## Coiled-coil domain-containing protein 127 (CCDC127), Homo sapiens [Q96BQ5] (entries 1 to 160 of 321)

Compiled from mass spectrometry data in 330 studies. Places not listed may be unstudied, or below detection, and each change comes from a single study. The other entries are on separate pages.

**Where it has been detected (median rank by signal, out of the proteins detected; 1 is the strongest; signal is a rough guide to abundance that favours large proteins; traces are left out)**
* prefrontal cortex: rank 1800 of 8500 (1 study)
* heart: rank 1200 of 3500 (4 studies, 340 to 1900)
* differentiated neural progenitor cells: rank 1600 of 5900 (1 study)
* PEO1 cells: rank 1700 of 6300 (1 study)
* substantia nigra: rank 1600 of 5000 (2 studies, 1200 to 1900)
* proximal tubular epithelial cells: rank 1800 of 6400 (1 study)
* cervical squamous cell carcinoma cells: rank 1800 of 6300 (1 study)
* left ventricle myocardium: rank 1200 of 2800 (1 study)
* right atrium: rank 1700 of 5200 (2 studies, 1300 to 2100)
* iPSC-derived cardioids: rank 1600 of 4600 (1 study)
* valve interstitial cells: rank 2100 of 7600 (1 study)
* skin tumor: rank 2000 of 6500 (1 study)
* perirhinal cortex: rank 1800 of 4900 (1 study)
* skeletal muscle: rank 1700 of 4400 (2 studies, 1300 to 2200)
* CA1 region of hippocampus: rank 1900 of 5300 (1 study)
* hippocampus: rank 1900 of 5300 (1 study)
* entorhinal cortex: rank 1900 of 4800 (1 study)
* heart left ventricle: rank 2000 of 5500 (3 studies, 1600 to 3600)
* myocardium: rank 1500 of 2800 (1 study)
* occipital artery: rank 1800 of 4200 (1 study)
* left atrium: rank 2100 of 5300 (1 study)
* prostate cancer organoids: rank 2500 of 7100 (1 study)
* HPAF-II cells: rank 2100 of 4900 (1 study)
* Purkinje cells: rank 1800 of 3400 (1 study)
* interventricular septum: rank 2300 of 5400 (1 study)
* myospheres: rank 1500 of 2500 (1 study)
* OV231 cells: rank 2600 of 7200 (1 study)
* adrenal gland: rank 2500 of 6300 (3 studies, 2400 to 3600)
* left ventricle: rank 2400 of 5600 (4 studies, 1800 to 3200)
* BT-20 cells: rank 2900 of 8100 (1 study)
* astrocytes (Homo sapiens with Human immunodeficiency virus 1 with Severe acute respiratory syndrome coronavirus 2): rank 2400 of 5600 (1 study)
* breast tumor: rank 2400 of 5700 (2 studies, 1700 to 3200)
* iPSC-derived astrocytes: rank 2500 of 6000 (2 studies, 1900 to 3200)
* THP-1 macrophages: rank 2400 of 5600 (2 studies, 1800 to 3100)
* midbrain organoids: rank 2600 of 6300 (1 study)
* soleus muscle: rank 2000 of 3600 (1 study)
* Merkel cell carcinoma xenograft tumor (Homo sapiens with Mus musculus): rank 3500 of 11000 (1 study)
* retinal pigment epithelium: rank 2800 of 7100 (1 study)
* temporal cortex: rank 2300 of 4800 (2 studies, 2200 to 2500)
* lung tumor: rank 2800 of 6800 (2 studies, 2200 to 3400)
* KM12C cells: rank 2800 of 6800 (1 study)
* brainstem: rank 2200 of 4000 (1 study)
* induced neurons: rank 3100 of 7600 (3 studies, 3000 to 4000)
* NCI-H292 cells: rank 2700 of 6000 (1 study)
* right atrial appendage: rank 2200 of 3900 (1 study)
* astrocytes (Homo sapiens with Severe acute respiratory syndrome coronavirus 2): rank 2700 of 5600 (1 study)
* CD4+ T cells: rank 3100 of 7700 (1 study)
* blastocyst: rank 2700 of 5800 (1 study)
* hepatocytes: rank 2700 of 5200 (1 study)
* lung adenocarcinoma cells: rank 3100 of 7100 (2 studies, 3000 to 3300)
* bone marrow plasma cells: rank 2900 of 5900 (1 study)
* synovial membrane: rank 3200 of 7000 (1 study)
* skeletal muscle myotubes: rank 2200 of 3300 (1 study)
* astrocytes: rank 2800 of 5600 (1 study)
* white matter: rank 3200 of 6900 (1 study)
* primary hepatocytes: rank 2800 of 5400 (2 studies, 2500 to 3100)
* iPSC-derived retinal pigment epithelium: rank 3400 of 7600 (1 study)
* lung: rank 3600 of 8800 (3 studies, 3100 to 3800)
* N/TERT-1 keratinocytes: rank 3200 of 6900 (1 study)
* anterior lens capsule: rank 2900 of 5500 (1 study)
* cerebellum: rank 2400 of 3700 (1 study)
* dentate gyrus: rank 2800 of 4900 (1 study)
* ABC-1 cells: rank 2300 of 3300 (1 study)
* cerebral cortex: rank 3000 of 5500 (2 studies, 2500 to 3500)
* peripheral blood mononuclear cells: rank 3100 of 5900 (2 studies, 1700 to 4500)
* OKF6/TERT1 cells: rank 2600 of 4100 (1 study)
* cardiac organoids: rank 2900 of 5200 (2 studies, 2300 to 3500)
* temporal artery: rank 2600 of 4200 (1 study)
* LX-2 cells: rank 3400 of 7300 (2 studies, 3200 to 3700)
* brain: rank 3000 of 5500 (2 studies, 2800 to 3100)
* RKO cells: rank 3400 of 7100 (2 studies, 3000 to 3800)
* QBI-293 cells: rank 3400 of 7000 (1 study)
* A-498 cells: rank 3500 of 7400 (1 study)
* kidney: rank 3300 of 6400 (1 study)
* liver spheroids: rank 3200 of 5900 (1 study)
* iPSC-derived midbrain progenitor cells: rank 3400 of 6700 (1 study)
* THP-1 cells: rank 3200 of 6000 (1 study)
* A549 cells (Homo sapiens with Influenza A virus): rank 3900 of 8600 (3 studies, 2500 to 4600)
* T-ALL cells: rank 3600 of 7500 (1 study)
* BE(2)-C cells: rank 3600 of 7400 (1 study)
* thoracic aorta: rank 3500 of 6800 (1 study)
* jejunal enterocytes: rank 3300 of 6200 (1 study)
* placenta barrier model: rank 3600 of 7000 (1 study)
* pericytes: rank 3400 of 6500 (1 study)
* SW620 cells: rank 3500 of 6800 (3 studies, 2600 to 4500)
* kidney cortex: rank 3400 of 6200 (1 study)
* pancreatic neuroendocrine neoplasm: rank 3600 of 7000 (1 study)
* iPSC-derived dopaminergic neurons: rank 4000 of 8800 (1 study)
* HPAC cells: rank 3400 of 6100 (1 study)
* dermal fibroblasts: rank 3700 of 7200 (2 studies, 3100 to 4200)
* KM12SM cells: rank 3600 of 6700 (1 study)
* NCI-H2030 cells: rank 3500 of 6200 (1 study)
* pancreatic islets: rank 3000 of 4700 (1 study)
* testis: rank 3400 of 5700 (1 study)
* mesenchymal stem cells: rank 3700 of 6800 (1 study)
* SUM159PT cells: rank 3700 of 6800 (2 studies, 3500 to 3900)
* iPSC-derived cardiac cells: rank 3700 of 6800 (1 study)
* cultured adipocytes: rank 3500 of 6000 (1 study)
* HT-1080 cells: rank 3700 of 6900 (2 studies, 3100 to 4400)
* craniopharyngioma: rank 3300 of 5300 (1 study)
* ARPE-19 cells: rank 4100 of 8300 (1 study)
* NCI-H660 cells: rank 4400 of 9500 (1 study)
* LGG275 astrocytoma cells: rank 3300 of 5300 (1 study)
* microglia: rank 3900 of 7200 (1 study)
* pancreas: rank 3600 of 6200 (1 study)
* mammary xenograft tumor (Homo sapiens with Mus musculus): rank 4200 of 8300 (1 study)
* mobilized peripheral blood CD34+ cells: rank 4200 of 8300 (1 study)
* liver: rank 3700 of 6600 (2 studies, 3100 to 4400)
* cerebral organoids: rank 4100 of 7800 (1 study)
* MCF10A cells: rank 4000 of 7300 (4 studies, 2100 to 5200)
* PC-3 cells: rank 4000 of 7600 (3 studies, 3900 to 4600)
* pericytes (Homo sapiens with Human immunodeficiency virus 1 with Severe acute respiratory syndrome coronavirus 2): rank 3700 of 6500 (1 study)
* pericytes (Homo sapiens with Severe acute respiratory syndrome coronavirus 2): rank 3800 of 6500 (1 study)
* tumor: rank 3700 of 6200 (1 study)
* iPSC-derived neurons: rank 3900 of 6900 (3 studies, 3600 to 4100)
* cortical organoids: rank 3300 of 4900 (1 study)
* H441 cells: rank 4100 of 7700 (2 studies, 3400 to 4800)
* patient-derived tumoroids: rank 3800 of 6600 (1 study)
* neurons: rank 3600 of 5800 (1 study)
* melanoma: rank 4000 of 7300 (1 study)
* fibroblasts: rank 4100 of 7600 (1 study)
* Hs 578T cells: rank 3600 of 5800 (1 study)
* PNT1A cells: rank 3500 of 5300 (1 study)
* intestinal organoid monolayers (Homo sapiens with microbial community): rank 3800 of 6300 (1 study)
* KURAMOCHI cells: rank 3500 of 5100 (1 study)
* synovial fibroblasts: rank 3800 of 6000 (1 study)
* NALM-6 cells: rank 4400 of 8100 (1 study)
* neural progenitor cells: rank 4200 of 7500 (2 studies, 3900 to 4600)
* GP2d cells: rank 4000 of 6700 (1 study)
* MIA PaCa-2 cells: rank 4100 of 7000 (3 studies, 3000 to 5900)
* SW480 cells: rank 4100 of 6900 (5 studies, 2800 to 6000)
* LNCaP cells: rank 4000 of 6500 (4 studies, 3800 to 4000)
* AML cells: rank 3800 of 6000 (1 study)
* iPSC-derived cardiomyocytes: rank 3900 of 6200 (3 studies, 2600 to 5600)
* HepG2 cells: rank 4500 of 8200 (7 studies, 2500 to 5400)
* double-positive cells: rank 3800 of 5800 (1 study)
* iPSC-derived neural cells: rank 4500 of 8300 (1 study)
* kidney tubulointerstitium: rank 4100 of 6800 (1 study)
* dermal microvascular endothelial cells: rank 4000 of 6500 (1 study)
* MFM223 and MDA-MB-231 cells: rank 4200 of 6900 (1 study)
* MCF7 and T47D cells: rank 4300 of 7400 (1 study)
* T-REx-293 cells: rank 4700 of 8900 (1 study)
* OVCAR-3 cells: rank 4700 of 8700 (2 studies, 3000 to 6300)
* K562 cells: rank 4400 of 7700 (8 studies, middle half 4300 to 4700)
* DAOY cells: rank 4200 of 7000 (1 study)
* induced hepatocytes: rank 3900 of 5900 (1 study)
* OV81.2 cells: rank 4300 of 7200 (1 study)
* cancer-associated fibroblasts: rank 4200 of 6700 (2 studies, 3900 to 4400)
* JJN-3 cells: rank 4700 of 8400 (1 study)
* ovarian tumor: rank 4800 of 8900 (1 study)
* A549 cells: rank 4400 of 7500 (9 studies, middle half 3800 to 4700)
* CD34+ hematopoietic stem/progenitor cells: rank 4300 of 7000 (1 study)
* MDA-MB-231 cells: rank 4400 of 7300 (8 studies, middle half 3800 to 4700)
* skin organoid epidermis: rank 4300 of 7100 (1 study)
* LP-1 cells: rank 4700 of 8100 (1 study)
* A431 cells: rank 4100 of 6200 (2 studies, 3000 to 5100)
* colorectal tumor: rank 5200 of 10000 (1 study)
* Ishikawa cells: rank 4300 of 6800 (1 study)
* OVCAR-8 cells: rank 4200 of 6600 (1 study)
* articular chondrocytes: rank 4400 of 7200 (1 study)